Uncharacterized protein (OAT) in Cavia porcellus

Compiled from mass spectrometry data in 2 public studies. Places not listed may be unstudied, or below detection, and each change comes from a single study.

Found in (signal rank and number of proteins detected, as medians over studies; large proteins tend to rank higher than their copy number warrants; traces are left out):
choroid	no. 980 of 6700 (1 study)
retina	no. 1300 of 6600 (1 study)
cochlea	no. 680 of 1300 (1 study)
sclera	no. 1500 of 6100 (1 study)